Proteins co-purifying with TwinStrep-tagged human CCT7 translated in rabbit reticulocyte lysate

The cytosolic chaperonin CCT (TRiC) is a large two-ring complex built from eight homologous subunits, CCT1 to CCT8. Subunits made without their partners are orphans that cells must recognise and degrade. Here, human CCT7 carrying a C-terminal TwinStrep tag was translated on its own in rabbit reticulocyte lysate and isolated on StrepTactin resin under native conditions. The comparison is the same subunit carrying a 3xFLAG tag, which does not bind the resin; spectra were matched to human sequences, so rabbit lysate proteins appear under their human names.

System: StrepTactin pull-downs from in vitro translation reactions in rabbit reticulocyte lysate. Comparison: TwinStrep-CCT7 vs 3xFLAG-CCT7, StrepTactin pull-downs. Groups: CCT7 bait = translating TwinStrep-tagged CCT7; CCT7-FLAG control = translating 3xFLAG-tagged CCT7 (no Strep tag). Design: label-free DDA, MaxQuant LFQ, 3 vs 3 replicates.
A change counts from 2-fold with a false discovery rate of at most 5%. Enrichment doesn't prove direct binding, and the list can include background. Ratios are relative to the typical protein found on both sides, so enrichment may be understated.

Of 152 proteins tested, 19 were enriched.

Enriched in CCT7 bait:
- CCT7 (T-complex protein 1 subunit eta) [Q99832]	190x, 3/3 agree, q=2e-08
- CAD (Multifunctional protein CAD) [P27708]	9.1x, 3/3 agree, q=2e-05
- RPS27/RPS27L (Small ribosomal subunit protein eS27) [P42677]	2x, 3/3 agree, q=0.007

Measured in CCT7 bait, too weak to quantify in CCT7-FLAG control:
- ZNRD2 (Protein ZNRD2) [O60232]	3/3 replicates
- ACTR1A (Alpha-centractin) [P61163]	3/3 replicates
- HERC2 (E3 ubiquitin-protein ligase HERC2) [O95714]	3/3 replicates
- RPL8 (Large ribosomal subunit protein uL2) [P62917]	3/3 replicates
- RPL17 (Large ribosomal subunit protein uL22) [P18621]	3/3 replicates
- DCTN4 (Dynactin subunit 4) [Q9UJW0]	3/3 replicates
- RPL21 (Large ribosomal subunit protein eL21) [P46778]	3/3 replicates
- SQSTM1 (Sequestosome-1) [Q13501]	3/3 replicates
- KLHL26 (Kelch-like protein 26) [Q53HC5]	3/3 replicates
- CAPZA1 (F-actin-capping protein subunit alpha-1) [P52907]	3/3 replicates
- NEURL4 (Neuralized-like protein 4) [Q96JN8]	3/3 replicates
- CCT5 (T-complex protein 1 subunit epsilon) [P48643]	3/3 replicates
- CUL3 (Cullin-3) [Q13618]	3/3 replicates
- USP9X (Ubiquitin carboxyl-terminal hydrolase 9X) [Q93008]	3/3 replicates
- CCT8 (T-complex protein 1 subunit theta) [P50990]	3/3 replicates
- AGO2 (Protein argonaute-2) [Q9UKV8]	3/3 replicates

Apart from the bait, the most specific partners include the E3 ligase HERC2 and its adaptor ZNRD2, which pulled down only with the Strep-tagged subunit, along with the ubiquitin-ligase components CUL3, KLHL26 and NEURL4. The chaperonin subunit CCT5 also co-purifies. Dynactin components (ACTR1A, DCTN4, CAPZA1) and several ribosomal proteins also co-purify; all partners come from the rabbit lysate and not from human cells.